== IPO7, Importin-7, Homo sapiens [O95373] (entries 1 to 284 of 1138) ==

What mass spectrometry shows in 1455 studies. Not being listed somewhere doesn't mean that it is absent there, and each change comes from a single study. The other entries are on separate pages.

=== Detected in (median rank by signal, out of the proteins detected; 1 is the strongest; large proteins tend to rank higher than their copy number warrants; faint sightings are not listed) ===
• interventricular septum; no. 100 of 5400 (1 study)
• patient-derived glioblastoma cells; no. 100 of 4100 (1 study)
• MDA-MB-231-LM2 cells; no. 140 of 5600 (1 study)
• giant cell tumor of bone cells; no. 150 of 7000 (1 study)
• mammary xenograft tumor (Homo sapiens with Mus musculus); no. 180 of 8100 (1 study)
• RERF-LC-KJ cells; no. 130 of 3300 (1 study)
• A549 cells (Homo sapiens with Human adenovirus C serotype 5); no. 180 of 5600 (1 study)
• osteosarcoma cells; no. 210 of 7100 (1 study)
• NCI-H1568 cells; no. 210 of 7200 (1 study)
• SCaBER cells; no. 190 of 5400 (1 study)
• Panc 10.05 cells; no. 190 of 5500 (1 study)
• A549 cells (Homo sapiens with Simian adenovirus Y25 with Severe acute respiratory syndrome coronavirus 2); no. 210 of 6400 (1 study)
• cultured breast cell line; no. 220 of 6900 (1 study)
• COR-L24 cells; no. 260 of 8500 (1 study)
• A549 cells (Homo sapiens with Influenza B virus); no. 210 of 5300 (1 study)
• Patu-T cells; no. 160 of 2800 (1 study)
• H4 neuroglioma cells; no. 180 of 3500 (1 study)
• low-grade serous ovarian cancer cells; no. 180 of 3400 (1 study)
• HEK293A cells; no. 210 of 4400 (1 study)
• A549-hACE2 cells (Homo sapiens with Severe acute respiratory syndrome coronavirus 2); no. 260 of 6700 (1 study)
• 1321N1 cells; no. 340 of 11000 (1 study)
• LM3 cells; no. 250 of 5300 (1 study)
• Ewing sarcoma cells; no. 290 of 7300 (1 study)
• MEL202 R625G-DEG cells; no. 310 of 7900 (1 study)
• UM-UC-3 cells; no. 230 of 4100 (2 studies, 160 to 290)
• A549-hACE2 cells; no. 290 of 6700 (1 study)
• 1BR3-hTERT cells; no. 310 of 7400 (1 study)
• bladder cancer cell lines; no. 250 of 4900 (1 study)
• dermal microvascular endothelial cells; no. 300 of 6700 (2 studies)
• SK-N-BE(2) cells (Homo sapiens with Human alphaherpesvirus 3); no. 280 of 5600 (1 study)
• HCCLM3 cells; no. 300 of 5800 (1 study)
• WaGa cells (Homo sapiens with Merkel cell polyomavirus); no. 260 of 4200 (1 study)
• MRC-5 cells (Homo sapiens with Simian adenovirus Y25 with Severe acute respiratory syndrome coronavirus 2); no. 310 of 5900 (1 study)
• A431/CCKBR cells; no. 240 of 3500 (1 study)
• NT2-D1 cells; no. 280 of 4800 (1 study)
• bone marrow stromal stem cells; no. 250 of 3700 (1 study)
• cultured cancer cells; no. 380 of 8300 (1 study)
• EA.hy926 cells; no. 370 of 7900 (2 studies, 330 to 410)
• SW1710 cells; no. 210 of 2500 (1 study)
• ovarian clear cell carcinoma cells; no. 330 of 6100 (1 study)
• neural stem cells; no. 390 of 8400 (2 studies, 260 to 520)
• JeKo-1 cells; no. 320 of 5500 (1 study)
• BxPC-3 cells; no. 250 of 3300 (3 studies, 250 to 520)
• MM6 cells; no. 340 of 5900 (1 study)
• HEK293T cells (Homo sapiens with Severe acute respiratory syndrome coronavirus 2); no. 320 of 5200 (1 study)
• Tig120 fibroblasts; no. 260 of 3500 (1 study)
• A1847 cells; no. 300 of 4400 (1 study)
• DLD-1 cells; no. 280 of 3800 (9 studies, middle half 240 to 390)
• LUHMES cells; no. 310 of 4700 (2 studies, 310 to 320)
• PANC-1 cells; no. 280 of 3800 (10 studies, middle half 200 to 340)
• stem cell-derived cerebral organoids; no. 340 of 5600 (1 study)
• BLM cells; no. 400 of 7700 (1 study)
• PC-3 cells; no. 330 of 5200 (11 studies, middle half 250 to 380)
• MNT-1 cells; no. 350 of 5800 (2 studies, 180 to 520)
• endothelial cells; no. 310 of 4300 (1 study)
• MRC-5 cells; no. 320 of 4700 (2 studies, 290 to 350)
• intestinal epithelial cell monolayers; no. 350 of 5500 (1 study)
• KG-1 cells; no. 370 of 6000 (1 study)
• N/TERT keratinocytes; no. 330 of 4700 (1 study)
• U251 cells; no. 350 of 5400 (3 studies, 240 to 830)
• iPS cells; no. 280 of 3400 (5 studies, 250 to 840)
• SK-MEL-28 cells; no. 420 of 7000 (2 studies, 330 to 510)
• H4 cells; no. 360 of 5100 (1 study)
• trophectoderm-like cells; no. 470 of 8600 (1 study)
• LM2 cells; no. 440 of 7400 (1 study)
• OECM-1 cells; no. 420 of 6700 (1 study)
• glioma stem cells; no. 430 of 7000 (3 studies, 350 to 620)
• glioblastoma cells; no. 410 of 6400 (5 studies, 290 to 880)
• K029A cells; no. 420 of 6600 (1 study)
• SK-MEL-2 cells; no. 420 of 6600 (1 study)
• bone marrow mesenchymal stem cells; no. 380 of 5500 (2 studies, 220 to 540)
• WM239A cells; no. 440 of 7200 (1 study)
• SaOS-2 cells; no. 380 of 5400 (2 studies, 250 to 510)
• SW480 cells; no. 420 of 6500 (9 studies, middle half 270 to 510)
• placenta barrier model; no. 440 of 7000 (1 study)
• SCC61 cells; no. 300 of 3300 (1 study)
• Ewing sarcoma xenograft tumors (Homo sapiens with Mus musculus); no. 390 of 5600 (1 study)
• GP2d cells; no. 410 of 6200 (1 study)
• SUIT-2.028 cells; no. 220 of 1700 (1 study)
• naive pluripotent stem cells; no. 350 of 4300 (1 study)
• LS1034 cells; no. 470 of 7900 (1 study)
• ACH-3P cells; no. 270 of 2600 (1 study)
• osteoblasts; no. 450 of 7100 (1 study)
• WPMY-1 cells; no. 300 of 3100 (1 study)
• U2OS cells; no. 370 of 4800 (20 studies, middle half 250 to 740)
• BT-474 cells; no. 410 of 5800 (4 studies, 220 to 520)
• TT cells; no. 490 of 8100 (1 study)
• HPNE cells; no. 380 of 4900 (1 study)
• RS4;11 cells; no. 420 of 5800 (1 study)
• SUM159PT cells; no. 410 of 5600 (6 studies, 210 to 930)
• ME-1 cells; no. 420 of 5800 (1 study)
• NALM-6 cells; no. 500 of 8100 (1 study)
• T24 cells; no. 370 of 4400 (4 studies, 200 to 860)
• AC16 cells; no. 450 of 6500 (2 studies, 430 to 470)
• EOL-1 cells; no. 430 of 5900 (1 study)
• HAP1 cells; no. 470 of 7000 (12 studies, middle half 400 to 600)
• ML-2 cells; no. 430 of 5800 (1 study)
• SW620 cells; no. 400 of 5000 (6 studies, 240 to 510)
• A2780 cells; no. 490 of 7300 (3 studies, 430 to 800)
• A549-ACE2 cells (Homo sapiens with Severe acute respiratory syndrome-related coronavirus); no. 430 of 5700 (1 study)
• iPSC-derived neuronal cells; no. 500 of 7600 (1 study)
• cervical squamous cell carcinoma cells; no. 450 of 6300 (1 study)
• AsPC-1 cells; no. 360 of 4000 (3 studies, 330 to 980)
• SK-MEL-147 cells; no. 510 of 8000 (1 study)
• 293T cells (Homo sapiens with Severe acute respiratory syndrome coronavirus 2); no. 500 of 7600 (1 study)
• HFF-1 cells (Homo sapiens with Monkeypox virus); no. 320 of 3000 (1 study)
• SCC13 cells; no. 380 of 4400 (1 study)
• hTERT RPE-1 cells; no. 490 of 7100 (3 studies, 300 to 610)
• C-28/I2 cells; no. 360 of 3800 (1 study)
• PSN1 cells; no. 550 of 8900 (1 study)
• SQ20B cells; no. 330 of 3200 (1 study)
• KG-1a cells; no. 450 of 6000 (1 study)
• OV81.2 cells; no. 500 of 7200 (1 study)
• MKL-1 cells (Homo sapiens with Merkel cell polyomavirus); no. 370 of 3900 (1 study)
• organotypic epidermis; no. 480 of 6700 (1 study)
• 786-O cells; no. 240 of 1600 (1 study)
• H292 cells; no. 240 of 1700 (1 study)
• MFM223 and MDA-MB-231 cells; no. 490 of 6900 (1 study)
• GAMG cells; no. 500 of 7000 (2 studies, 440 to 550)
• NT2 cells; no. 470 of 6100 (2 studies, 440 to 490)
• Mono-Mac-6 cells; no. 460 of 6000 (1 study)
• A549-ACE2 cells; no. 450 of 5700 (3 studies, 340 to 710)
• A549-ACE2 cells (Homo sapiens with Severe acute respiratory syndrome coronavirus 2); no. 460 of 5700 (3 studies, 340 to 540)
• SKM-1 cells; no. 470 of 6000 (1 study)
• dental pulp stem cells; no. 400 of 4400 (1 study)
• Hep3B2.1-7 cells; no. 490 of 6600 (1 study)
• A-498 cells; no. 440 of 5300 (2 studies, 380 to 510)
• pancreatic stellate cells; no. 400 of 4200 (1 study)
• THP-1 cells (Homo sapiens with Semliki Forest virus); no. 430 of 4900 (1 study)
• HFF cells infected with parasites (Toxoplasma gondii with Homo sapiens); no. 390 of 4000 (1 study)
• UT-7 cells; no. 470 of 5900 (1 study)
• SNU-423 cells; no. 500 of 6600 (1 study)
• lymphoma cell lines; no. 590 of 9100 (1 study)
• A549 cells; no. 480 of 6200 (31 studies, middle half 360 to 800)
• HT-1080 cells; no. 440 of 5000 (5 studies, 340 to 900)
• tumor pericytes; no. 460 of 5600 (1 study)
• NCI-H292 cells; no. 280 of 2000 (1 study)
• iPSC-derived myoblasts; no. 470 of 5700 (1 study)
• internal thoracic artery endothelial cells; no. 340 of 3000 (1 study)
• VM-Cub-1 cells; no. 310 of 2400 (1 study)
• hESC-derived organoids; no. 540 of 7200 (1 study)
• 92-1 cells; no. 350 of 2900 (1 study)
• OVCAR-3 cells; no. 550 of 7300 (3 studies, 430 to 1000)
• BJ-5ta cells; no. 510 of 6400 (1 study)
• SK-BR-3 cells; no. 480 of 5600 (3 studies, 200 to 920)
• PeTa cells; no. 390 of 3700 (1 study)
• UPMM3 cells; no. 370 of 3200 (1 study)
• fibroblasts (Homo sapiens with human cytomegalovirus); no. 530 of 6600 (1 study)
• BT12 cells; no. 320 of 2400 (1 study)
• Calu-3 cells (Homo sapiens with Severe acute respiratory syndrome coronavirus 2); no. 560 of 7400 (4 studies, 370 to 700)
• iPSC-derived cardiomyocyte differentiation culture; no. 430 of 4400 (1 study)
• RD cells; no. 580 of 7700 (2 studies, 450 to 710)
• SK-N-BE(2) cells; no. 530 of 6600 (2 studies, 370 to 690)
• SH-SY5Y cells; no. 550 of 7100 (16 studies, middle half 420 to 730)
• A673 cells; no. 510 of 5900 (2 studies, 370 to 650)
• liver sinusoidal endothelial cells; no. 550 of 6800 (1 study)
• HEK293 Flp-In cells; no. 610 of 8400 (1 study)
• NCI-H23 cells; no. 490 of 5400 (2 studies, 280 to 700)
• U-87 MG cells; no. 480 of 5200 (4 studies, 290 to 670)
• LX-2 cells; no. 570 of 7300 (2 studies, 350 to 780)
• HL-60 cells; no. 490 of 5400 (5 studies, 340 to 770)
• DKFZ-BT40 cells; no. 500 of 5600 (1 study)
• pancreatic cancer cells; no. 530 of 6300 (3 studies, 77 to 1400)
• RCC4 cells; no. 530 of 6300 (1 study)
• Capan-2 cells; no. 330 of 2400 (3 studies, 310 to 690)
• HFFF2 cells (Homo sapiens with Human betaherpesvirus 5); no. 560 of 6800 (1 study)
• K562 cells; no. 520 of 5900 (24 studies, middle half 450 to 680)
• 293T cells; no. 500 of 5400 (2 studies, 460 to 530)
• hTERT-BJ-5ta fibroblasts; no. 330 of 2300 (1 study)
• MIA PaCa-2 cells; no. 490 of 5100 (13 studies, middle half 440 to 520)
• iPSC-derived neural cells; no. 620 of 8300 (1 study)
• Kasumi-1 cells; no. 460 of 4500 (3 studies, 420 to 550)
• bronchial epithelial cells (Homo sapiens with Severe acute respiratory syndrome coronavirus 2); no. 500 of 5400 (1 study)
• TIG-3 cells; no. 560 of 6700 (1 study)
• A375 cells; no. 520 of 5600 (16 studies, middle half 450 to 760)
• cortical organoids; no. 480 of 4900 (4 studies, 410 to 570)
• HFE cells; no. 280 of 1700 (1 study)
• 143B cells; no. 460 of 4500 (1 study)
• SU.86.86 cells; no. 620 of 7900 (1 study)
• PLB-985 cells; no. 540 of 5900 (1 study)
• trophoblast stem cells; no. 500 of 5200 (2 studies, 460 to 550)
• HFFF-TERT fibroblasts (Homo sapiens with human cytomegalovirus); no. 530 of 5800 (1 study)
• HFE145 cells; no. 340 of 2400 (1 study)
• enteroids; no. 560 of 6300 (1 study)
• CHLA-266 cells; no. 370 of 2700 (1 study)
• OVCAR-8 cells; no. 550 of 6000 (3 studies, 420 to 610)
• OE33 cells; no. 480 of 4600 (2 studies, 430 to 530)
• bronchial epithelial cells (Homo sapiens with Severe acute respiratory syndrome-related coronavirus); no. 520 of 5400 (1 study)
• coronary artery smooth muscle cells; no. 430 of 3600 (2 studies, 420 to 450)
• MelJuSo cells; no. 510 of 5000 (2 studies, 420 to 600)
• lentoid bodies; no. 680 of 8700 (1 study)
• OCI-AML5 cells; no. 560 of 5900 (1 study)
• T-REx-293 cells; no. 620 of 7100 (2 studies, 380 to 850)
• D283 Med cells; no. 720 of 9600 (1 study)
• JJN-3 cells; no. 670 of 8400 (1 study)
• HEL92.1.7 cells; no. 560 of 5800 (1 study)
• Mast97 cells; no. 690 of 8700 (1 study)
• bronchial epithelial cells; no. 440 of 3600 (2 studies, 410 to 480)
• JSQ-3 cells; no. 420 of 3300 (1 study)
• MDA-MB-415 cells; no. 470 of 4000 (1 study)
• A549 cells (Homo sapiens with Influenza A virus); no. 620 of 7100 (4 studies, 240 to 1300)
• UPMM2 cells; no. 410 of 3000 (1 study)
• PL45 cells; no. 370 of 2500 (1 study)
• GSC456 glioblastoma stem cells; no. 630 of 7000 (1 study)
• iPSC-derived cardiac cells; no. 620 of 6800 (1 study)
• dermal lymphatic endothelial cells; no. 520 of 4600 (1 study)
• induced pluripotent stem cells; no. 630 of 7000 (20 studies, middle half 370 to 780)
• H1792 cells; no. 410 of 2900 (1 study)
• MAST109 cells; no. 710 of 8700 (1 study)
• HEK293T cells; no. 530 of 4900 (49 studies, middle half 430 to 740)
• ChiPS4 cells; no. 470 of 3900 (1 study)
• MDA-MB-468 cells; no. 570 of 5600 (5 studies, 290 to 810)
• OCI-AML3 cells; no. 500 of 4300 (3 studies, 480 to 530)
• PC-3 and PC-3M cells; no. 390 of 2600 (1 study)
• NCI-H929 cells; no. 700 of 8500 (1 study)
• NIH:OVCAR-3 cells; no. 540 of 4900 (1 study)
• Huh1 cells; no. 590 of 5900 (2 studies, 200 to 980)
• skin fibroblasts; no. 490 of 4100 (9 studies, middle half 420 to 630)
• urothelial cells (Homo sapiens with BK polyomavirus); no. 670 of 7500 (1 study)
• RPE1 cells; no. 430 of 3000 (5 studies, 250 to 1400)
• BJ fibroblasts; no. 390 of 2500 (1 study)
• Flp-In T-REx 293 cells; no. 710 of 8300 (1 study)
• MDA-MB-231 cells; no. 500 of 4100 (40 studies, middle half 390 to 630)
• NCI-H1975 cells; no. 580 of 5500 (2 studies, 570 to 590)
• ACHN cells; no. 460 of 3400 (1 study)
• triple-negative breast cancer cells; no. 370 of 2300 (1 study)
• cerebral thrombus; no. 180 of 530 (1 study)
• Huh-7 Lunet cells; no. 410 of 2700 (1 study)
• HFFF-TERT fibroblasts (Homo sapiens with Vaccinia virus); no. 660 of 6900 (2 studies, 520 to 790)
• OCI-AML2 cells; no. 570 of 5200 (2 studies, 490 to 660)
• HFF-1 cells; no. 540 of 4700 (4 studies, 300 to 580)
• HUVEC; no. 620 of 6000 (7 studies, 360 to 1000)
• blood; no. 370 of 2200 (2 studies, 110 to 640)
• QH cells; no. 470 of 3500 (1 study)
• QBI-293 cells; no. 670 of 7000 (1 study)
• HEK293 cells; no. 590 of 5500 (52 studies, middle half 430 to 750)
• PL-21 cells; no. 610 of 5700 (1 study)
• MOLM-13 cells; no. 560 of 4800 (4 studies, 170 to 680)
• BT-20 cells; no. 630 of 6000 (2 studies, 590 to 660)
• gastric cancer cell lines; no. 700 of 7500 (1 study)
• SET-2 cells; no. 620 of 5900 (1 study)
• SW1990 cells; no. 680 of 7000 (1 study)
• SW1463 cells; no. 760 of 8600 (1 study)
• NLF cells; no. 490 of 3600 (1 study)
• SUIT-2 cells; no. 390 of 2300 (2 studies, 330 to 450)
• RT-112 cells; no. 420 of 2600 (1 study)
• MCF7-TR cells; no. 460 of 3100 (1 study)
• SK-HEP-1 cells; no. 500 of 3600 (1 study)
• BE(2)-C cells; no. 610 of 5400 (2 studies, 540 to 680)
• DU145 cells; no. 650 of 6200 (2 studies, 420 to 880)
• 451Lu cells; no. 520 of 4000 (1 study)
• NCI-H660 cells; no. 800 of 9500 (1 study)
• UPMD2 cells; no. 460 of 3200 (1 study)
• Caco-2 cells (Homo sapiens with Severe acute respiratory syndrome coronavirus 2); no. 600 of 5100 (4 studies, 430 to 1500)
• SNU-387 cells; no. 670 of 6300 (2 studies, 170 to 1200)
• LNCaP AI cells; no. 690 of 6700 (1 study)
• HFF-1 cells (Homo sapiens with Human betaherpesvirus 5); no. 600 of 5100 (1 study)
• H1299 cells; no. 720 of 7300 (3 studies, 580 to 820)
• TEX cells; no. 690 of 6800 (1 study)
• KBM-7 cells; no. 730 of 7500 (1 study)
• HFFF-TERT fibroblasts; no. 700 of 6900 (2 studies, 520 to 880)
• iPSC-derived astrocytes (Homo sapiens with JC polyomavirus); no. 740 of 7600 (1 study)
• lung microvascular endothelial cells; no. 570 of 4600 (1 study)
• KCNR cells; no. 790 of 8700 (1 study)
• 2102Ep cells; no. 480 of 3200 (1 study)
• A549 cells (Homo sapiens with Severe acute respiratory syndrome coronavirus 2); no. 540 of 4100 (4 studies, 160 to 1200)
• LP-1 cells; no. 770 of 8100 (1 study)
• Expi293F cells; no. 500 of 3400 (1 study)
• C-33 A cells; no. 320 of 1400 (1 study)
• ECRF24 cells; no. 500 of 3300 (1 study)
• OPM-2 cells; no. 780 of 8100 (1 study)
• RPTEC/TERT1 cells; no. 500 of 3300 (2 studies, 440 to 550)
• MV4-11 cells; no. 690 of 6300 (6 studies, 640 to 1300)
• EGI-1 cells; no. 660 of 5800 (1 study)
• urothelial cells; no. 750 of 7500 (1 study)
• MOLT-16 cells; no. 500 of 3400 (1 study)
• NCI-H1650 cells; no. 500 of 3300 (1 study)
• Flp-In 293 cells; no. 760 of 7700 (1 study)
• PANC-1 and stellate cell co-culture; no. 410 of 2200 (1 study)
• HUVEC-CS cells; no. 680 of 5900 (1 study)
• U1 cells (Homo sapiens with Human immunodeficiency virus 1); no. 710 of 6400 (1 study)
• P12-ICHIKAWA cells; no. 510 of 3300 (1 study)
• iPSC-derived neurons; no. 730 of 6800 (6 studies, 160 to 1300)
• Caco-2 cells; no. 600 of 4500 (7 studies, 320 to 840)